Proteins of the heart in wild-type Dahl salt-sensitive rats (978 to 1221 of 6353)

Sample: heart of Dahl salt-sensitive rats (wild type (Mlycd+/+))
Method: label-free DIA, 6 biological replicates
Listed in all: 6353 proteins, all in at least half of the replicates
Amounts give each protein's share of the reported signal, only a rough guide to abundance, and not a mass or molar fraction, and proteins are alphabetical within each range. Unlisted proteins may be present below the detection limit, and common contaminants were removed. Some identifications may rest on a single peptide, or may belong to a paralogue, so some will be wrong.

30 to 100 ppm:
A0A8I6AQS8 (Similar to microsomal glutathione S-transferase 3); Aamdc (Adipogenesis associated, Mth938 domain containing) [A0A8I6GHU8]; Aarsd1 (Alanyl-tRNA editing protein Aarsd1) [Q5XI97]; Abcb7 (Iron-sulfur clusters transporter ABCB7, mitochondrial) [Q704E8]; Abhd11 (Abhydrolase domain containing 11) [A0A8I6AS56]; Acacb (acetyl-CoA carboxylase) [E9PSQ0]; Acadsb (Short/branched chain specific acyl-CoA dehydrogenase, mitochondrial) [P70584]; Acyp1 (Acylphosphatase) [D4A6X4]; Acyp2 (Acylphosphatase-2) [P35745]; Agt (Angiotensinogen) [P01015]; Ahsa1 (Activator of Hsp90 ATPase activity 1) [B0BN63]; Aimp2 (Aminoacyl tRNA synthase complex-interacting multifunctional protein 2) [Q32PX2]; Akap2 (A-kinase anchor protein 2) [Q5U301]; Alad (Delta-aminolevulinic acid dehydratase) [P06214]; Alyref (Aly/REF export factor) [M0RBB1]; Ank1 (Ankyrin 1) [A0A8I5ZJ94]; Ank2 (Ankyrin 2) [F1LM42]; Anxa4 (Annexin A4) [P55260]; Ap2b1 (AP-2 complex subunit beta) [P62944]; Ap2m1 (AP-2 complex subunit mu) [P84092]; Apoa2 (Apolipoprotein A-II) [P04638]; Apoc1 (Apolipoprotein C-I) [P19939]; Apoc3 (Apolipoprotein C-III) [P06759]; Arf4 (ADP-ribosylation factor 4) [P61751]; Arpc5 (Actin-related protein 2/3 complex subunit 5) [Q4KLF8].
Atad3a (ATPase family AAA domain-containing protein 3A) [Q3KRE0]; Atp2a3 (Sarcoplasmic/endoplasmic reticulum calcium ATPase 3) [P18596]; Atp6v1e1 (V-type proton ATPase subunit E 1) [Q6PCU2]; B1WBY5 (DnaJ (Hsp40) homolog, subfamily C, member 11); B2m (Beta-2-microglobulin) [P07151]; B2RZD1 (Protein transport protein Sec61 subunit beta); Bag6 (Large proline-rich protein BAG6) [Q6MG49]; Bcap31 (B-cell receptor-associated protein) [A0A0G2JXK2]; Bckdk (Branched-chain alpha-ketoacid dehydrogenase kinase) [Q00972]; Blvra (Biliverdin reductase A) [P46844]; Bola3 (BolA family member 3) [D3ZT98]; Ca14 (Carbonic anhydrase 14) [A0A8I6AHH2]; Cand2 (Cullin-associated NEDD8-dissociated protein 2) [Q9R0L4]; Caprin1 (Caprin-1) [Q5M9G3]; Cbr4 (3-oxoacyl-[acyl-carrier-protein] reductase) [Q7TS56]; Cd47 (Leukocyte surface antigen CD47) [P97829]; Cdnf (Cerebral dopamine neurotrophic factor) [P0C5I0]; Ces1d (Carboxylesterase 1D) [P16303]; Chpt1 (Cholinephosphotransferase 1) [Q66H21]; Clic1 (Chloride intracellular channel protein 1) [Q6MG61]; Cluh (Clustered mitochondria protein homolog) [A0A0U1RRV5]; Cmya5 (Cardiomyopathy associated 5) [M0R557]; Col14a1 (Collagen type XIV alpha 1 chain) [D3ZZT9]; Col4a2 (Collagen type IV alpha 2 chain) [F1M6Q3]; Col5a1 (Collagen alpha-1(V) chain) [Q9JI03].
Col5a2 (Collagen type V alpha 2 chain) [F1LQ00]; Copa (Coatomer subunit alpha) [A0A8I5ZNF1]; Coro6 (Coronin-6) [Q920J3]; Crk (Adapter molecule crk) [Q63768]; Ctbp1 (C-terminal-binding protein 1) [Q9Z2F5]; Ctnnd1 (Catenin delta 1) [A0A0G2JXM1]; Cul5 (Cullin-5) [Q9JJ31]; Cxadr (Coxsackievirus and adenovirus receptor homolog) [Q9R066]; Cyb5r1 (NADH-cytochrome b5 reductase 1) [Q5EB81]; Czib (CXXC motif containing zinc binding protein) [Q498R7]; D3ZTR1 (Mitochondrial ribosomal protein S17); Dars1 (Aspartate--tRNA ligase, cytoplasmic) [P15178]; Dbnl (Drebrin-like protein) [Q9JHL4]; Dctn1 (Dynactin subunit 1) [P28023]; Dctn3 (Dynactin subunit 3) [A0A8I5YB95]; Ddost (Dolichyl-diphosphooligosaccharide--protein glycosyltransferase 48 kDa subunit) [Q641Y0]; Ddx1 (ATP-dependent RNA helicase DDX1) [Q641Y8]; Ddx17 (RNA helicase) [E9PT29]; Ddx3x (RNA helicase) [D4ADE8]; Denr (Density-regulated protein) [D3ZU54]; Dglucy (D-glutamate cyclase) [D4A9W3]; Dhrs11 (Dehydrogenase/reductase 11) [G3V978]; Dnajb4 (DnaJ (Hsp40) homolog, subfamily B, member 4) [Q5XIP0]; Dpt (Dermatopontin) [B2RZ77]; Dync1li1 (Cytoplasmic dynein 1 light intermediate chain 1) [Q9QXU8].
Ecsit (Evolutionarily conserved signaling intermediate in Toll pathway, mitochondrial) [Q5XIC2]; Eif3a (Eukaryotic translation initiation factor 3 subunit A) [Q1JU68]; Eif3e (Eukaryotic translation initiation factor 3 subunit E) [Q641X8]; Elavl1 (ELAV-like protein 1) [B5DF91]; Eloc (Elongin-C) [P83941]; ENSRNOG00000069815 (RRM domain-containing protein) [A0A8I5Y7P1]; Erh (Enhancer of rudimentary homolog) [B2RYQ5]; Erlin2 (Erlin-2) [B5DEH2]; Etfrf1 (Electron transfer flavoprotein regulatory factor 1) [D4AD58]; Fam120a (Family with sequence similarity 120A) [D4AB03]; Fbn1 (Fibrillin 1) [G3V9M6]; Fermt2 (FERM domain containing kindlin 2) [A0A8I5ZZ14]; Fkbp2 (peptidylprolyl isomerase) [A0A8I6GH88]; G3V985 (Similar to SCO cytochrome oxidase deficient homolog 1 (Yeast) (Predicted)); Gdi1 (Rab GDP dissociation inhibitor alpha) [P50398]; Get3 (ATPase Get3) [G3V9T7]; Gja1 (Gap junction alpha-1 protein) [P08050]; Gk (Glycerol kinase) [Q63060]; Gmfb (Glia maturation factor beta) [Q63228]; Gmpr (GMP reductase 1) [Q9Z244]; Gmps (GMP synthase [glutamine-hydrolyzing]) [Q4V7C6]; Gnai2 (Guanine nucleotide-binding protein G(i) subunit alpha-2) [P04897]; Grb2 (Growth factor receptor-bound protein 2) [P62994]; Grsf1 (G-rich RNA sequence binding factor 1) [A0A8I6G4I5]; Gstm1 (Glutathione S-transferase Mu 1) [P04905].
Gstm4 (Glutathione S-transferase Mu 4) [Q5BK56]; Gstz1 (Maleylacetoacetate isomerase) [P57113]; Hmgb2 (High mobility group protein B2) [P52925]; Hnrnpdl (Heterogeneous nuclear ribonucleoprotein D-like) [Q3SWU3]; Hrasl1 (Similar to GTPase HRas precursor (Transforming protein p21) (p21ras) (H-Ras-1) (c-H-ras)) [A0A8I6AHV4]; Hsd17b8 ((3R)-3-hydroxyacyl-CoA dehydrogenase) [Q6MGB5]; Hspa12b (Heat shock protein family A (Hsp70) member 12B) [D3ZVM5]; Hsph1 (Heat shock protein 105 kDa) [Q66HA8]; Kng1 (Kininogen-1) [P08934]; Kyat1 (Kynurenine--oxoglutarate transaminase 1) [Q08415]; Lcp1 (Lymphocyte cytosolic protein 1) [Q5XI38]; Lgalsl (Galectin) [B4F7A3]; Lin7c (Protein lin-7 homolog C) [Q792I0]; Lmod2 (Leiomodin-2) [A1A5Q0]; Lpp (Lipoma-preferred partner homolog) [Q5XI07]; Lypla2 (Acyl-protein thioesterase 2) [Q9QYL8]; Map2k1 (Dual specificity mitogen-activated protein kinase kinase 1) [Q01986]; Mapre1 (Microtubule-associated protein RP/EB family member 1) [Q66HR2]; Mapre2 (Microtubule-associated protein RP/EB family member 2) [Q3B8Q0]; Marcks (Myristoylated alanine-rich C-kinase substrate) [P30009]; Mdp1 (Magnesium-dependent phosphatase 1) [D4A4U3]; Mecr (Enoyl-[acyl-carrier-protein] reductase, mitochondrial) [Q9Z311]; Mfap4 (Microfibril-associated glycoprotein 4-like) [G3V6A9]; Mff (Mitochondrial fission factor) [Q4KM98]; Mlf1 (Myeloid leukemia factor 1) [D3ZCQ9].
Mrpl15 (39S ribosomal protein L15, mitochondrial) [A0A8I6A254]; Mrpl16 (Large ribosomal subunit protein uL16m) [Q5M818]; Mrpl21 (Mitochondrial ribosomal protein L21) [D3ZMR9]; Mrpl24 (Large ribosomal subunit protein uL24m) [Q66H47]; Mrpl28 (39S ribosomal protein L28, mitochondrial) [D3ZJY1]; Mrpl37 (Large ribosomal subunit protein mL37) [Q6AXT0]; Mrpl38 (Large ribosomal subunit protein mL38) [Q5PQN9]; Mrpl41 (Large ribosomal subunit protein mL41) [Q5BJX1]; Mrpl43 (Mitochondrial ribosomal protein L43) [D3ZXF8]; Mrps26 (Small ribosomal subunit protein mS26) [Q9EPJ3]; Mrps27 (Mitochondrial ribosomal protein S27) [D4A3E8]; Mrps34 (Mitochondrial ribosomal protein S34) [D4ABM5]; Mt-cyb (Cytochrome b) [P00159]; Mt-nd4 (NADH-ubiquinone oxidoreductase chain 4) [P05508]; Mtch1 (Mitochondrial carrier 1) [B0BN30]; Mtdh (Protein LYRIC) [Q9Z1W6]; Mtfr1l (Mitochondrial fission regulator 1-like) [Q5XII9]; Mug6 (C3 and PZP-like, alpha-2-macroglobulin domain containing 8) [A0A8I6AG69]; Mvp (Major vault protein) [Q62667]; Myl4 (Myosin light chain 4) [P17209]; Mypn (Myopalladin) [A0A0G2K046]; Nap1l4 (Nucleosome assembly protein 1-like 4) [Q5U2Z3]; Nfu1 (NFU1 iron-sulfur cluster scaffold homolog, mitochondrial) [D3ZA85]; Nucb2 (Nucleobindin-2) [Q9JI85]; Opa3 (Optic atrophy 3 (autosomal recessive, with chorea and spastic paraplegia)) [A0A8I6AQB7].
Optn (Optineurin) [Q8R5M4]; Oxsm (3-oxoacyl-[acyl-carrier-protein] synthase, mitochondrial) [G3V6R7]; P20759 (Ig gamma-1 chain C region); Pa2g4 (Proliferation-associated protein 2G4) [Q6AYD3]; Pabpc1 (Polyadenylate-binding protein 1) [Q9EPH8]; Pafah1b1 (Platelet-activating factor acetylhydrolase IB subunit alpha) [P63004]; Palmd (Palmdelphin) [Q4KM62]; Pbxip1 (Pre-B-cell leukemia transcription factor-interacting protein 1) [A2VD12]; Pcmt1 (Protein-L-isoaspartate(D-aspartate) O-methyltransferase) [P22062]; Pcyt1a (Choline-phosphate cytidylyltransferase A) [P19836]; Pcyt2 (Ethanolamine-phosphate cytidylyltransferase) [O88637]; Pdcd5 (Programmed cell death 5) [D4ADF5]; Pdlim4 (PDZ and LIM domain protein 4) [P36202]; Pdlim7 (PDZ and LIM domain protein 7) [Q9Z1Z9]; Pdpr (Pyruvate dehydrogenase phosphatase regulatory subunit) [A0A8I5ZQQ3]; Pfas (phosphoribosylformylglycinamidine synthase) [D4AB17]; Pgm5 (Phosphoglucomutase-like protein 5) [D3ZVR9]; Phospho1 (Phosphoethanolamine/phosphocholine phosphatase 1) [G3V6P4]; Plpbp (Pyridoxal phosphate homeostasis protein) [D3ZCA0]; Popdc1 (Popeye domain-containing protein 1) [Q3BCU4]; Por (NADPH--cytochrome P450 reductase) [P00388]; Ppm1a (Protein phosphatase 1A) [P20650]; Ppm1b (Protein phosphatase 1B) [P35815]; Ppp1ca (Serine/threonine-protein phosphatase PP1-alpha catalytic subunit) [P62138]; Ppp1r12c (Protein phosphatase 1 regulatory subunit) [A0A0G2K4R1].
Ppp1r14c (Protein phosphatase 1 regulatory subunit 14C) [Q8R4R9]; Ppp2r5a (Serine/threonine-protein phosphatase 2A 56 kDa regulatory subunit) [D3ZDI7]; Prkcsh (Glucosidase 2 subunit beta) [B1WC34]; Prmt5 (Protein arginine N-methyltransferase 5) [D4A0E8]; Psma6 (Proteasome subunit alpha type-6) [P60901]; Psmb2 (Proteasome subunit beta type-2) [P40307]; Psmc4 (26S proteasome regulatory subunit 6B) [Q63570]; Psmc5 (26S proteasome regulatory subunit 8) [P62198]; Psmd1 (26S proteasome non-ATPase regulatory subunit 1) [O88761]; Psmd13 (26S proteasome non-ATPase regulatory subunit 13) [B0BN93]; Psmd2 (26S proteasome non-ATPase regulatory subunit 2) [Q4FZT9]; Psme2 (Proteasome activator complex subunit 2) [Q63798]; Ptpmt1 (Phosphatidylglycerophosphatase and protein-tyrosine phosphatase 1) [P0C089]; Ptpn6 (Tyrosine-protein phosphatase non-receptor type 6) [P81718]; Pyroxd2 (Pyridine nucleotide-disulfide oxidoreductase domain-containing protein 2) [Q68FT3]; Q4V8E2 (Proteasome (Prosome, macropain) 26S subunit, non-ATPase, 14); Q9QX81 (Heterogeneous nuclear ribonucleoprotein A/B); Qars1 (Glutamine--tRNA ligase) [Q66H61]; Rab13 (Ras-related protein Rab-13) [P35286]; Rab18 (Ras-related protein Rab-18) [Q5EB77]; Rab2a (Ras-related protein Rab-2A) [P05712]; Rab5c (RAB5C, member RAS oncogene family) [B0BNK1]; Rad23b (UV excision repair protein RAD23 homolog B) [Q4KMA2]; Rala (Ras-related protein Ral-A) [P63322]; Ran (GTP-binding nuclear protein Ran) [P62828].
Ranbp1 (RAN binding protein 1) [A0A8I5ZTU5]; Rbmxrtl (RNA-binding motif protein, X chromosome retrogene-like) [P84586]; Rbpms (RNA-binding protein with multiple splicing) [A0A8I6G705]; Rpl14 (Large ribosomal subunit protein eL14) [Q63507]; Rpl19 (Large ribosomal subunit protein eL19) [P84100]; Rpl26 (Large ribosomal subunit protein uL24) [P12749]; Rpl38 (Large ribosomal subunit protein eL38) [P63174]; Rpl9 (Large ribosomal subunit protein uL6) [P17077]; Rplp0 (Large ribosomal subunit protein uL10) [P19945]; Rps21 (Small ribosomal subunit protein eS21) [P05765]; Rtcb (RNA-splicing ligase RtcB homolog) [Q6AYT3]; Sarnp (SAP domain-containing ribonucleoprotein) [Q498U4]; Septin11 (Septin-11) [B3GNI6]; Septin7 (Septin-7) [Q9WVC0]; Serpina3n (Serine protease inhibitor A3N) [P09006]; Serpina4 (Serine (Or cysteine) proteinase inhibitor, clade A (Alpha-1 antiproteinase, antitrypsin), member 4) [Q5M8C3]; Serpinf2 (Serpin family F member 2) [A0A8I6AQI7]; Sgta (Small glutamine-rich tetratricopeptide repeat-containing protein alpha) [O70593]; Sirt3 (Sirtuin 3) [A0A8I5XWT5]; Slc25a31 (ADP/ATP translocase) [D3ZB81]; Snrpb/Snrpn (Small nuclear ribonucleoprotein-associated protein B) [P17136]; Snrpd3 (Small nuclear ribonucleoprotein Sm D3) [M0R907]; Spidr (Scaffold protein involved in DNA repair) [A0A8I5Y2H8]; Spryd4 (SPRY domain-containing protein 4) [Q4FZT8]; Srsf1 (Serine/arginine-rich splicing factor 1) [D4A9L2].
Syncrip (Heterogeneous nuclear ribonucleoprotein Q) [Q7TP47]; Tbc1d9b (TBC1 domain family member 9B) [F1LRL4]; Tfg (Trafficking from ER to golgi regulator) [A0A0G2K9K4]; Them4 (Acyl-coenzyme A thioesterase THEM4) [Q566R0]; Tkt (Transketolase) [P50137]; Tmed10 (Transmembrane emp24 domain-containing protein 10) [Q63584]; Tmem70 (Similar to RIKEN cDNA 2210416J16 (Predicted), isoform CRA_b) [D3Z946]; Tmlhe (Trimethyllysine dioxygenase, mitochondrial) [Q91ZW6]; Tnxb (Tenascin XB) [A0A8I6AJ44]; Tom1l2 (Target of myb1 like 2 membrane trafficking protein) [A0A8I5ZP70]; Tpp1 (Tripeptidyl-peptidase 1) [Q9EQV6]; Tpp2 (Tripeptidyl-peptidase 2) [Q64560]; Tsfm (Elongation factor Ts, mitochondrial) [Q9QYU2]; Txlnb (Taxilin beta) [A0A0G2K2T1]; Txn (Thioredoxin) [P11232]; Ube2l3 (Ube2l3 protein) [D3Z8W5]; Unc45b (Unc-45 homolog B (C. elegans) (Predicted)) [D4A8U9]; Ybx1 (Y-box-binding protein 1) [P62961]; Zbed5 (Zinc finger BED-type containing 5) [D3ZTR5].